## Rattus norvegicus Abi3 (ABI family, member 3)

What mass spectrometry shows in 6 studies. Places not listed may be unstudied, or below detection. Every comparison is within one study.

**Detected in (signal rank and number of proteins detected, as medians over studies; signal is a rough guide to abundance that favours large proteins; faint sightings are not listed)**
- spinal cord: no. 1100 of 6900 (2 studies, 630 to 1600)
- glomerulus: no. 2900 of 6200 (1 study)
- hippocampus: no. 4100 of 6800 (2 studies, 2000 to 6200)
- neurointermediate lobe of pituitary: no. 4500 of 7000 (1 study)

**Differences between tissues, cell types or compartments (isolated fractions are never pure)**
- tubules vs glomeruli, after ex vivo perifusion, in Rattus norvegicus: 4.9x lower (n=3)